## Human Calu-3 lung adenocarcinoma cells three days after ancestral SARS-CoV-2 infection versus uninfected cells

Calu-3 is a human lung adenocarcinoma line often used as a model of airway epithelium that supports SARS-CoV-2 replication. Cells were exposed for two hours to live ancestral-strain virus at a multiplicity of infection of one, washed, and collected three days later. Cells cultured in parallel without virus served as the reference.

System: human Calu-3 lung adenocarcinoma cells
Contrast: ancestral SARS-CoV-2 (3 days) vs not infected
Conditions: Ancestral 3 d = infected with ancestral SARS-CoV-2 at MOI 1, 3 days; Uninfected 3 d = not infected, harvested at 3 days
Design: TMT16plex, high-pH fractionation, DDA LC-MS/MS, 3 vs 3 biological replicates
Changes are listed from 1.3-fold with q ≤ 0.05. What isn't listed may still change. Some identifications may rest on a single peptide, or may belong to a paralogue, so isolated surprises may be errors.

Of 8605 proteins compared, 234 were higher and 95 lower in “Ancestral 3 d” than in “Uninfected 3 d”.

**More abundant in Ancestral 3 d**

| Symbol | Description | Factor | Same direction in |
| --- | --- | --- | --- |
| SLC15A3 | Solute carrier family 15 member 3 | 11-fold | 3/3 |
| OAS1 | 2'-5'-oligoadenylate synthase 1 | 6-fold | 3/3 |
| OAS2 | 2'-5'-oligoadenylate synthase 2 | 6-fold | 3/3 |
| IFI44 | Interferon-induced protein 44 | 5.1-fold | 3/3 |
| TRIM22 | E3 ubiquitin-protein ligase TRIM22 | 5-fold | 3/3 |
| IFIT2 | Interferon-induced protein with tetratricopeptide repeats 2 | 4.8-fold | 3/3 |
| MX1 | Interferon-induced GTP-binding protein Mx1 | 4.6-fold | 3/3 |
| MX2 | Interferon-induced GTP-binding protein Mx2 | 4.6-fold | 3/3 |
| CMPK2 | UMP-CMP kinase 2, mitochondrial | 4.6-fold | 3/3 |
| IFIT1 | Antiviral innate immune response effector IFIT1 | 4.5-fold | 3/3 |
| IFIT3 | Interferon-induced protein with tetratricopeptide repeats 3 | 4.5-fold | 3/3 |
| IFIH1 | Interferon-induced helicase C domain-containing protein 1 | 4.1-fold | 3/3 |
| ISG15 | Ubiquitin-like protein ISG15 | 4-fold | 3/3 |
| IFI44L | Interferon-induced protein 44-like | 3.8-fold | 3/3 |
| USP18 | Ubl carboxyl-terminal hydrolase 18 | 3.8-fold | 3/3 |
| CLTRN | Collectrin | 3.7-fold | 3/3 |
| DDX60 | Probable ATP-dependent RNA helicase DDX60 | 3.7-fold | 3/3 |
| DHX58 | ATP-dependent RNA helicase DHX58 | 3.6-fold | 3/3 |
| ISG20 | Interferon-stimulated gene 20 kDa protein | 3.5-fold | 3/3 |
| HERC5 | E3 ISG15--protein ligase HERC5 | 3.5-fold | 3/3 |
| LGALS9 | Galectin-9 | 3.3-fold | 3/3 |
| IDO1 | Indoleamine 2,3-dioxygenase 1 | 3.3-fold | 3/3 |
| GBP4 | Guanylate-binding protein 4 | 3.2-fold | 3/3 |
| UBE2L6 | Ubiquitin/ISG15-conjugating enzyme E2 L6 | 3.2-fold | 3/3 |
| IFI16 | Gamma-interferon-inducible protein 16 | 3.2-fold | 3/3 |
| RSAD2 | S-adenosylmethionine-dependent nucleotide dehydratase RSAD2 | 3.1-fold | 3/3 |
| OASL | 2'-5'-oligoadenylate synthase-like protein | 3.1-fold | 3/3 |
| HELZ2 | 3'-5' exoribonuclease HELZ2 | 3.1-fold | 3/3 |
| BST2 | Bone marrow stromal antigen 2 | 3-fold | 3/3 |
| EPSTI1 | Epithelial-stromal interaction protein 1 | 3-fold | 3/3 |
| IRF9 | Interferon regulatory factor 9 | 2.9-fold | 3/3 |
| CNBP | CCHC-type zinc finger nucleic acid binding protein | 2.9-fold | 3/3 |
| OAS3 | 2'-5'-oligoadenylate synthase 3 | 2.9-fold | 3/3 |
| TRIM14 | Tripartite motif-containing protein 14 | 2.8-fold | 3/3 |
| HLA-B | HLA class I histocompatibility antigen, B alpha chain | 2.8-fold | 3/3 |
| MDK | Midkine | 2.8-fold | 3/3 |
| LAMP3 | Lysosome-associated membrane glycoprotein 3 | 2.8-fold | 3/3 |
| TUBB8 | Tubulin beta-8 chain | 2.8-fold | 3/3 |
| STAT1 | Signal transducer and activator of transcription 1-alpha/beta | 2.8-fold | 3/3 |
| GSDMB | Gasdermin-B | 2.8-fold | 3/3 |
| PARP10 | Protein mono-ADP-ribosyltransferase PARP10 | 2.8-fold | 3/3 |
| TAP2 | Antigen peptide transporter 2 | 2.7-fold | 3/3 |
| TRANK1 | TPR and ankyrin repeat-containing protein 1 | 2.7-fold | 3/3 |
| DDX60L | Probable ATP-dependent RNA helicase DDX60-like | 2.6-fold | 3/3 |
| SP110 | Sp110 nuclear body protein | 2.6-fold | 3/3 |
| CIMAP1B | Ciliary microtubule associated protein 1B | 2.5-fold | 3/3 |
| TAP1 | Antigen peptide transporter 1 | 2.5-fold | 3/3 |
| RIGI | Antiviral innate immune response receptor RIG-I | 2.5-fold | 3/3 |
| BTC | Probetacellulin | 2.5-fold | 3/3 |
| GBP1 | Guanylate-binding protein 1 | 2.5-fold | 3/3 |
| DTX3L | E3 ubiquitin-protein ligase DTX3L | 2.5-fold | 3/3 |
| SP100 | Nuclear autoantigen Sp-100 | 2.4-fold | 3/3 |
| SAMD9L | Sterile alpha motif domain-containing protein 9-like | 2.4-fold | 3/3 |
| TAPBP | Tapasin | 2.4-fold | 3/3 |
| STAT2 | Signal transducer and activator of transcription 2 | 2.4-fold | 3/3 |
| CD274 | Programmed cell death 1 ligand 1 | 2.4-fold | 3/3 |
| HLA-F | HLA class I histocompatibility antigen, alpha chain F | 2.4-fold | 3/3 |
| GNB2 | Guanine nucleotide-binding protein G(I)/G(S)/G(T) subunit beta-2 | 2.3-fold | 3/3 |
| PARP9 | Protein mono-ADP-ribosyltransferase PARP9 | 2.3-fold | 3/3 |
| IFI35 | Interferon-induced 35 kDa protein | 2.3-fold | 3/3 |
| CNPY2 | Protein canopy homolog 2 | 2.2-fold | 3/3 |
| ZBP1 | Z-DNA-binding protein 1 | 2.2-fold | 3/3 |
| PPP3R1 | Calcineurin subunit B type 1 | 2.2-fold | 3/3 |
| SAMHD1 | Deoxynucleoside triphosphate triphosphohydrolase SAMHD1 | 2.2-fold | 3/3 |
| SAMD9 | Sterile alpha motif domain-containing protein 9 | 2.2-fold | 3/3 |
| IFIT5 | Interferon-induced protein with tetratricopeptide repeats 5 | 2.1-fold | 3/3 |
| HERC6 | Probable E3 ubiquitin-protein ligase HERC6 | 2.1-fold | 3/3 |
| SPINK5 | Serine protease inhibitor Kazal-type 5 | 2.1-fold | 3/3 |
| B2M | Beta-2-microglobulin | 2.1-fold | 3/3 |
| RNF213 | E3 ubiquitin-protein ligase RNF213 | 2.1-fold | 3/3 |
| XAF1 | XIAP-associated factor 1 | 2.1-fold | 3/3 |
| CX3CL1 | Fractalkine | 2.1-fold | 3/3 |
| TYMP | Thymidine phosphorylase | 2.1-fold | 3/3 |
| PARP14 | Protein mono-ADP-ribosyltransferase PARP14 | 2.1-fold | 3/3 |
| PTP4A2 | Protein tyrosine phosphatase type IVA 2 | 2-fold | 3/3 |
| TRIM21 | E3 ubiquitin-protein ligase TRIM21 | 2-fold | 3/3 |
| PARP12 | Protein mono-ADP-ribosyltransferase PARP12 | 2-fold | 3/3 |
| NT5C3A | Cytosolic 5'-nucleotidase 3A | 2-fold | 3/3 |
| CASP1 | Caspase-1 | 2-fold | 3/3 |
| FBXO6 | F-box only protein 6 | 2-fold | 3/3 |
| CLCNKB | Chloride channel protein ClC-Kb | 2-fold | 3/3 |
| IRF7 | Interferon regulatory factor 7 | 2-fold | 3/3 |
| TNFSF10 | Tumor necrosis factor ligand superfamily member 10 | 2-fold | 3/3 |
| PML | Protein PML | 1.9-fold | 3/3 |
| PLSCR1 | Phospholipid scramblase 1 | 1.9-fold | 3/3 |
| TREX1 | Three-prime repair exonuclease 1 | 1.9-fold | 3/3 |
| THEMIS2 | Protein THEMIS2 | 1.9-fold | 3/3 |
| RYR3 | Ryanodine receptor 3 | 1.9-fold | 3/3 |
| HLA-A | HLA class I histocompatibility antigen, A alpha chain | 1.9-fold | 3/3 |
| EIF2AK2 | Interferon-induced, double-stranded RNA-activated protein kinase | 1.9-fold | 3/3 |
| CPSF4 | Cleavage and polyadenylation specificity factor subunit 4 | 1.9-fold | 3/3 |
| NMI | N-myc-interactor | 1.9-fold | 3/3 |
| UBA7 | Ubiquitin-like modifier-activating enzyme 7 | 1.9-fold | 3/3 |
| PLAUR | Urokinase plasminogen activator surface receptor | 1.8-fold | 3/3 |
| LAP3 | Cytosol aminopeptidase | 1.8-fold | 3/3 |
| APOL6 | Apolipoprotein L6 | 1.8-fold | 3/3 |
| C4orf54 | Uncharacterized protein C4orf54 | 1.8-fold | 3/3 |
| LGALS3BP | Galectin-3-binding protein | 1.8-fold | 3/3 |
| HLA-C | HLA class I histocompatibility antigen, C alpha chain | 1.8-fold | 3/3 |
| OTOA | Otoancorin | 1.8-fold | 3/3 |
| APOBEC3G | DNA dC->dU-editing enzyme APOBEC-3G | 1.8-fold | 3/3 |
| SNRPE | Small nuclear ribonucleoprotein E | 1.8-fold | 3/3 |
| SP140L | Nuclear body protein SP140-like protein | 1.7-fold | 3/3 |
| CNTRL | Centriolin | 1.7-fold | 3/3 |
| WARS1 | Tryptophan--tRNA ligase, cytoplasmic | 1.7-fold | 3/3 |
| NUB1 | NEDD8 ultimate buster 1 | 1.7-fold | 3/3 |
| SHFL | Shiftless antiviral inhibitor of ribosomal frameshifting protein | 1.7-fold | 3/3 |
| GBP7 | Guanylate-binding protein 7 | 1.7-fold | 3/3 |
| PTOV1 | Prostate tumor-overexpressed gene 1 protein | 1.7-fold | 3/3 |
| TDRD7 | Tudor domain-containing protein 7 | 1.7-fold | 3/3 |
| GTPBP2 | GTP-binding protein 2 | 1.7-fold | 3/3 |
| IFRD1 | Interferon-related developmental regulator 1 | 1.7-fold | 3/3 |
| HSH2D | Hematopoietic SH2 domain-containing protein | 1.7-fold | 3/3 |
| FRS2 | Fibroblast growth factor receptor substrate 2 | 1.7-fold | 3/3 |
| GDF15 | Growth/differentiation factor 15 | 1.7-fold | 3/3 |
| SEC16B | Protein transport protein Sec16B | 1.6-fold | 3/3 |
| IL4I1 | L-amino-acid oxidase | 1.6-fold | 3/3 |
| ZCCHC2 | Zinc finger CCHC domain-containing protein 2 | 1.6-fold | 3/3 |
| CLDN7 | Claudin-7 | 1.6-fold | 3/3 |
| HLA-E | HLA class I histocompatibility antigen, alpha chain E | 1.6-fold | 3/3 |
| APOL3 | Apolipoprotein L3 | 1.6-fold | 3/3 |
| UNC93B1 | Protein unc-93 homolog B1 | 1.6-fold | 3/3 |
| SYT14 | Synaptotagmin-14 | 1.6-fold | 3/3 |
| GFAP | Glial fibrillary acidic protein | 1.6-fold | 3/3 |
| MYADM | Myeloid-associated differentiation marker | 1.6-fold | 3/3 |
| ZNFX1 | NFX1-type zinc finger-containing protein 1 | 1.6-fold | 3/3 |
| CEACAM1 | Cell adhesion molecule CEACAM1 | 1.6-fold | 3/3 |
| SLFN5 | Schlafen family member 5 | 1.6-fold | 3/3 |
| BTN3A3 | Butyrophilin subfamily 3 member A3 | 1.6-fold | 3/3 |
| PLEKHA4 | Pleckstrin homology domain-containing family A member 4 | 1.6-fold | 3/3 |
| PSMB9 | Proteasome subunit beta type-9 | 1.6-fold | 3/3 |
| SLC35C1 | GDP-fucose transporter 1 | 1.6-fold | 3/3 |
| H1-0 | Histone H1.0 | 1.6-fold | 3/3 |
| TMEM138 | Transmembrane protein 138 | 1.6-fold | 3/3 |
| KRTCAP3 | Keratinocyte-associated protein 3 | 1.6-fold | 3/3 |
| MAPK4 | Mitogen-activated protein kinase 4 | 1.5-fold | 3/3 |
| NIPAL1 | Magnesium transporter NIPA3 | 1.5-fold | 3/3 |
| HLA-DPA1 | HLA class II histocompatibility antigen, DP alpha 1 chain | 1.5-fold | 3/3 |
| PNPT1 | Polyribonucleotide nucleotidyltransferase 1, mitochondrial | 1.5-fold | 3/3 |
| CDK18 | Cyclin-dependent kinase 18 | 1.5-fold | 3/3 |
| PLPP2 | Phospholipid phosphatase 2 | 1.5-fold | 3/3 |
| RAB5IF | GEL complex subunit OPTI | 1.5-fold | 3/3 |
| PRKD2 | Serine/threonine-protein kinase D2 | 1.5-fold | 3/3 |
| MORC1 | MORC family CW-type zinc finger protein 1 | 1.5-fold | 3/3 |
| PIK3AP1 | Phosphoinositide 3-kinase adapter protein 1 | 1.5-fold | 3/3 |
| GBP3 | Guanylate-binding protein 3 | 1.5-fold | 3/3 |
| SLC25A6 | ADP/ATP translocase 3 | 1.5-fold | 3/3 |
| POT1 | Protection of telomeres protein 1 | 1.5-fold | 3/3 |
| FBXL19 | F-box/LRR-repeat protein 19 | 1.5-fold | 3/3 |
| SLC25A27 | Mitochondrial uncoupling protein 4 | 1.5-fold | 3/3 |
| CYP2J2 | Cytochrome P450 2J2 | 1.5-fold | 3/3 |
| TMEM203 | Transmembrane protein 203 | 1.4-fold | 3/3 |
| OGFR | Opioid growth factor receptor | 1.4-fold | 3/3 |
| CHKB | Choline/ethanolamine kinase | 1.4-fold | 3/3 |
| SEMA3B | Semaphorin-3B | 1.4-fold | 3/3 |
| NR1H2 | Oxysterols receptor LXR-beta | 1.4-fold | 3/3 |
| RBM4 | RNA-binding protein 4 | 1.4-fold | 3/3 |
| TTC39B | Tetratricopeptide repeat protein 39B | 1.4-fold | 3/3 |
| APOL1 | Apolipoprotein L1 | 1.4-fold | 3/3 |
| SLC6A9 | Sodium- and chloride-dependent glycine transporter 1 | 1.4-fold | 3/3 |
| VKORC1L1 | Vitamin K epoxide reductase complex subunit 1-like protein 1 | 1.4-fold | 3/3 |
| FST | Follistatin | 1.4-fold | 3/3 |
| ABTB2 | Ankyrin repeat and BTB/POZ domain-containing protein 2 | 1.4-fold | 3/3 |
| RAB42 | Ras-related protein Rab-42 | 1.4-fold | 3/3 |
| XBP1 | X-box-binding protein 1 | 1.4-fold | 3/3 |
| TRAF6 | TNF receptor-associated factor 6 | 1.4-fold | 3/3 |
| SLC7A5 | Large neutral amino acids transporter small subunit 1 | 1.4-fold | 3/3 |
| SLC52A2 | Solute carrier family 52, riboflavin transporter, member 2 | 1.4-fold | 3/3 |
| NIPA2 | Magnesium transporter NIPA2 | 1.4-fold | 3/3 |
| MASTL | Serine/threonine-protein kinase greatwall | 1.4-fold | 3/3 |
| MPDZ | Multiple PDZ domain protein | 1.4-fold | 3/3 |
| CBX4 | E3 SUMO-protein ligase CBX4 | 1.4-fold | 3/3 |
| CTSO | Cathepsin O | 1.4-fold | 3/3 |
| ARHGEF38 | Rho guanine nucleotide exchange factor 38 | 1.4-fold | 3/3 |
| TMEM62 | Transmembrane protein 62 | 1.4-fold | 3/3 |
| PSMB10 | Proteasome subunit beta type-10 | 1.4-fold | 3/3 |
| SLC45A3 | Solute carrier family 45 member 3 | 1.4-fold | 3/3 |
| TMEM147 | BOS complex subunit TMEM147 | 1.4-fold | 3/3 |
| TRIM38 | E3 ubiquitin-protein ligase TRIM38 | 1.4-fold | 3/3 |
| PDZRN4 | PDZ domain-containing RING finger protein 4 | 1.4-fold | 3/3 |
| N4BP1 | NEDD4-binding protein 1 | 1.4-fold | 3/3 |
| OPTN | Optineurin | 1.4-fold | 3/3 |
| DPAGT1 | UDP-N-acetylglucosamine--dolichyl-phosphate N-acetylglucosaminephosphotransferase | 1.4-fold | 3/3 |
| H1-10 | Histone H1.10 | 1.4-fold | 3/3 |
| TSPAN11 | Tetraspanin-11 | 1.4-fold | 3/3 |
| GNB4 | Guanine nucleotide-binding protein subunit beta-4 | 1.4-fold | 3/3 |
| RBCK1 | RanBP-type and C3HC4-type zinc finger-containing protein 1 | 1.4-fold | 3/3 |
| TRAM2 | Translocating chain-associated membrane protein 2 | 1.4-fold | 3/3 |
| ALG3 | Dol-P-Man:Man(5)GlcNAc(2)-PP-Dol alpha-1,3-mannosyltransferase | 1.4-fold | 3/3 |
| CD55 | Complement decay-accelerating factor | 1.4-fold | 3/3 |
| SETMAR | Histone-lysine N-methyltransferase SETMAR | 1.4-fold | 3/3 |
| ORMDL3 | ORM1-like protein 3 | 1.3-fold | 3/3 |
| PCMTD2 | Protein-L-isoaspartate O-methyltransferase domain-containing protein 2 | 1.3-fold | 3/3 |
| SEMA7A | Semaphorin-7A | 1.3-fold | 3/3 |
| RCE1 | CAAX prenyl protease 2 | 1.3-fold | 3/3 |
| CNP | 2',3'-cyclic-nucleotide 3'-phosphodiesterase | 1.3-fold | 3/3 |
| IQSEC2 | IQ motif and SEC7 domain-containing protein 2 | 1.3-fold | 3/3 |
| AZI2 | 5-azacytidine-induced protein 2 | 1.3-fold | 3/3 |
| E4F1 | Transcription factor E4F1 | 1.3-fold | 3/3 |
| LDHC | L-lactate dehydrogenase C chain | 1.3-fold | 3/3 |
| PSME2 | Proteasome activator complex subunit 2 | 1.3-fold | 3/3 |
| PANX1 | Pannexin-1 | 1.3-fold | 3/3 |
| FLRT3 | Leucine-rich repeat transmembrane protein FLRT3 | 1.3-fold | 3/3 |
| TMEM35B | Transmembrane protein 35B | 1.3-fold | 3/3 |
| SLC38A2 | Sodium-coupled neutral amino acid symporter 2 | 1.3-fold | 3/3 |
| CT83 | Kita-kyushu lung cancer antigen 1 | 1.3-fold | 3/3 |
| DENND4B | DENN domain-containing protein 4B | 1.3-fold | 3/3 |
| LRRC25 | Leucine-rich repeat-containing protein 25 | 1.3-fold | 3/3 |
| LPAR2 | Lysophosphatidic acid receptor 2 | 1.3-fold | 3/3 |
| LIPA | Lysosomal acid lipase/cholesteryl ester hydrolase | 1.3-fold | 3/3 |
| ERAP2 | Endoplasmic reticulum aminopeptidase 2 | 1.3-fold | 3/3 |
| MYD88 | Myeloid differentiation primary response protein MyD88 | 1.3-fold | 3/3 |
| HEXD | Hexosaminidase D | 1.3-fold | 3/3 |
| ALG12 | Dol-P-Man:Man(7)GlcNAc(2)-PP-Dol alpha-1,6-mannosyltransferase | 1.3-fold | 3/3 |
| GPR180 | Integral membrane protein GPR180 | 1.3-fold | 3/3 |
| MPC1 | Mitochondrial pyruvate carrier 1 | 1.3-fold | 3/3 |
| AREG | Amphiregulin | 1.3-fold | 3/3 |
| BPIFC | BPI fold-containing family C protein | 1.3-fold | 3/3 |
| F3 | Tissue factor | 1.3-fold | 3/3 |
| TLR3 | Toll-like receptor 3 | 1.3-fold | 3/3 |
| NAV3 | Neuron navigator 3 | 1.3-fold | 3/3 |
| RTKN2 | Rhotekin-2 | 1.3-fold | 3/3 |
| PSMB8 | Proteasome subunit beta type-8 | 1.3-fold | 3/3 |
| ZC3HAV1 | Zinc finger CCCH-type antiviral protein 1 | 1.3-fold | 3/3 |
| EHD4 | EH domain-containing protein 4 | 1.3-fold | 3/3 |
| TMEM101 | Transmembrane protein 101 | 1.3-fold | 3/3 |
| PACC1 | Proton-activated chloride channel | 1.3-fold | 3/3 |
| DOLPP1 | Dolichyldiphosphatase 1 | 1.3-fold | 3/3 |
| TRAFD1 | TRAF-type zinc finger domain-containing protein 1 | 1.3-fold | 3/3 |
| TMOD2 | Tropomodulin-2 | 1.3-fold | 3/3 |
| KDELR3 | ER lumen protein-retaining receptor 3 | 1.3-fold | 3/3 |
| LDLR | Low-density lipoprotein receptor | 1.3-fold | 3/3 |
| CD38 | ADP-ribosyl cyclase/cyclic ADP-ribose hydrolase 1 | 1.3-fold | 3/3 |
| PIGM | GPI alpha-1,4-mannosyltransferase I, catalytic subunit | 1.3-fold | 3/3 |

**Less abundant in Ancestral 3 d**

| Gene | Protein name | Factor | Same direction in |
| --- | --- | --- | --- |
| COLEC12 | Collectin-12 | 3.4-fold | 3/3 |
| TMBIM6 | Bax inhibitor 1 | 2.6-fold | 3/3 |
| PAH | Phenylalanine-4-hydroxylase | 2.2-fold | 3/3 |
| SMIM24 | Small integral membrane protein 24 | 2.2-fold | 3/3 |
| GPAM | Glycerol-3-phosphate acyltransferase 1, mitochondrial | 1.8-fold | 3/3 |
| ASF1B | Histone chaperone ASF1B | 1.8-fold | 3/3 |
| ZNF460 | Zinc finger protein 460 | 1.8-fold | 3/3 |
| CYP4X1 | Cytochrome P450 4X1 | 1.8-fold | 3/3 |
| EGR1 | Early growth response protein 1 | 1.7-fold | 3/3 |
| TFCP2L1 | Transcription factor CP2-like protein 1 | 1.7-fold | 3/3 |
| TNFRSF10D | Tumor necrosis factor receptor superfamily member 10D | 1.7-fold | 3/3 |
| ARRDC2 | Arrestin domain-containing protein 2 | 1.7-fold | 3/3 |
| ANKRD30A | Ankyrin repeat domain-containing protein 30A | 1.6-fold | 3/3 |
| CFAP210 | Cilia- and flagella- associated protein 210 | 1.6-fold | 2/2 |
| TCN1 | Transcobalamin-1 | 1.6-fold | 3/3 |
| VAV3 | Guanine nucleotide exchange factor VAV3 | 1.6-fold | 3/3 |
| IFNAR1 | Interferon alpha/beta receptor 1 | 1.6-fold | 3/3 |
| UPK1B | Uroplakin-1b | 1.6-fold | 3/3 |
| TGOLN2 | Trans-Golgi network integral membrane protein 2 | 1.6-fold | 3/3 |
| BCAS1 | Breast carcinoma-amplified sequence 1 | 1.6-fold | 3/3 |
| TIMM17A | Mitochondrial import inner membrane translocase subunit Tim17-A | 1.6-fold | 3/3 |
| MAGED1 | Melanoma-associated antigen D1 | 1.5-fold | 3/3 |
| SCD | Stearoyl-CoA desaturase | 1.5-fold | 3/3 |
| SERF2 | Small EDRK-rich factor 2 | 1.5-fold | 3/3 |
| PMEPA1 | Protein TMEPAI | 1.5-fold | 3/3 |
| ANXA13 | Annexin A13 | 1.5-fold | 3/3 |
| ACE2 | Angiotensin-converting enzyme 2 | 1.5-fold | 3/3 |
| AKR1C2 | Aldo-keto reductase family 1 member C2 | 1.5-fold | 3/3 |
| PAIP2B | Polyadenylate-binding protein-interacting protein 2B | 1.5-fold | 3/3 |
| ITM2A | Integral membrane protein 2A | 1.5-fold | 3/3 |
| GJB1 | Gap junction beta-1 protein | 1.5-fold | 3/3 |
| LTBP1 | Latent-transforming growth factor beta-binding protein 1 | 1.5-fold | 3/3 |
| SDC1 | Syndecan-1 | 1.5-fold | 3/3 |
| PJA1 | E3 ubiquitin-protein ligase Praja-1 | 1.4-fold | 3/3 |
| COA4 | Cytochrome c oxidase assembly factor 4 homolog, mitochondrial | 1.4-fold | 3/3 |
| FGFBP1 | Fibroblast growth factor-binding protein 1 | 1.4-fold | 3/3 |
| WBP2 | WW domain-binding protein 2 | 1.4-fold | 3/3 |
| SMIM22 | Small integral membrane protein 22 | 1.4-fold | 3/3 |
| GM2A | Ganglioside GM2 activator | 1.4-fold | 3/3 |
| BMAL1 | Basic helix-loop-helix ARNT-like protein 1 | 1.4-fold | 3/3 |
| ARG1 | Arginase-1 | 1.4-fold | 3/3 |
| COX7A1 | Cytochrome c oxidase subunit 7A1, mitochondrial | 1.4-fold | 3/3 |
| CYP27A1 | Sterol 26-hydroxylase, mitochondrial | 1.4-fold | 3/3 |
| PNMA2 | Paraneoplastic antigen Ma2 | 1.4-fold | 3/3 |
| SLC12A2 | Solute carrier family 12 member 2 | 1.4-fold | 3/3 |
| MRFAP1 | MORF4 family-associated protein 1 | 1.4-fold | 3/3 |
| MGAM2 | Probable maltase-glucoamylase 2 | 1.4-fold | 3/3 |
| WDR54 | WD repeat-containing protein 54 | 1.4-fold | 3/3 |
| CD63 | CD63 antigen | 1.4-fold | 3/3 |
| MBTD1 | MBT domain-containing protein 1 | 1.4-fold | 3/3 |
| HAPSTR1 | HUWE1-associated protein modifying stress responses 1 | 1.4-fold | 3/3 |
| MACROD2 | ADP-ribose glycohydrolase MACROD2 | 1.4-fold | 3/3 |
| MLPH | Melanophilin | 1.4-fold | 3/3 |
| SMIM20 | Small integral membrane protein 20 | 1.4-fold | 3/3 |
| SLC3A1 | Amino acid transporter heavy chain SLC3A1 | 1.4-fold | 3/3 |
| CD82 | CD82 antigen | 1.4-fold | 3/3 |
| GPSM2 | G-protein-signaling modulator 2 | 1.4-fold | 3/3 |
| MUC5AC | Mucin-5AC | 1.4-fold | 3/3 |
| C14orf119 | Uncharacterized protein C14orf119 | 1.4-fold | 3/3 |
| SLC39A10 | Zinc transporter ZIP10 | 1.4-fold | 3/3 |
| STK17A | Serine/threonine-protein kinase 17A | 1.4-fold | 3/3 |
| MEA1 | Male-enhanced antigen 1 | 1.4-fold | 3/3 |
| LYZ | Lysozyme C | 1.4-fold | 3/3 |
| ABI3BP | Target of Nesh-SH3 | 1.4-fold | 3/3 |
| CXCL6 | C-X-C motif chemokine 6 | 1.4-fold | 3/3 |
| MME | Neprilysin | 1.4-fold | 3/3 |
| DSEL | Dermatan-sulfate epimerase-like protein | 1.3-fold | 3/3 |
| KLHDC2 | Kelch domain-containing protein 2 | 1.3-fold | 3/3 |
| FOXA1 | Hepatocyte nuclear factor 3-alpha | 1.3-fold | 3/3 |
| MLF1 | Myeloid leukemia factor 1 | 1.3-fold | 3/3 |
| GBP6 | Guanylate-binding protein 6 | 1.3-fold | 3/3 |
| CFTR | Cystic fibrosis transmembrane conductance regulator | 1.3-fold | 3/3 |
| TMPRSS4 | Transmembrane protease serine 4 | 1.3-fold | 3/3 |
| SMAD5 | Mothers against decapentaplegic homolog 5 | 1.3-fold | 3/3 |
| GLT8D1 | Glycosyltransferase 8 domain-containing protein 1 | 1.3-fold | 3/3 |
| HELLS | Lymphoid-specific helicase | 1.3-fold | 3/3 |
| ANKS4B | Ankyrin repeat and SAM domain-containing protein 4B | 1.3-fold | 3/3 |
| CGREF1 | Cell growth regulator with EF hand domain protein 1 | 1.3-fold | 3/3 |
| COL12A1 | Collagen alpha-1(XII) chain | 1.3-fold | 3/3 |
| FXYD2 | Sodium/potassium-transporting ATPase subunit gamma | 1.3-fold | 3/3 |
| CLDN10 | Claudin-10 | 1.3-fold | 3/3 |
| PHF21B | PHD finger protein 21B | 1.3-fold | 3/3 |
| WASHC2A | WASH complex subunit 2A | 1.3-fold | 3/3 |
| ZSCAN2 | Zinc finger and SCAN domain-containing protein 2 | 1.3-fold | 3/3 |
| CRYM | Ketimine reductase mu-crystallin | 1.3-fold | 3/3 |
| CD109 | CD109 antigen | 1.3-fold | 3/3 |
| SERPINA6 | Corticosteroid-binding globulin | 1.3-fold | 3/3 |
| MTCL2 | Microtubule cross-linking factor 2 | 1.3-fold | 3/3 |
| SERPINA4 | Kallistatin | 1.3-fold | 3/3 |
| CDCA7L | Cell division cycle-associated 7-like protein | 1.3-fold | 3/3 |
| ARL4C | ADP-ribosylation factor-like protein 4C | 1.3-fold | 3/3 |
| GALNT10 | Polypeptide N-acetylgalactosaminyltransferase 10 | 1.3-fold | 3/3 |
| KHNYN | Protein KHNYN | 1.3-fold | 3/3 |
| GOLT1B | Vesicle transport protein GOT1B | 1.3-fold | 3/3 |
| TAX1BP1 | Tax1-binding protein 1 | 1.3-fold | 3/3 |

Type I interferon-stimulated proteins dominate the increases, among them OAS1, OAS2, MX1, MX2 and the IFIT family, along with inflammasome-linked CASP1 and the immunoproteasome subunit PSMB9. ACE2, the viral entry receptor, and TMPRSS4, a protease that can prime the viral spike, are both slightly lower in infected cells.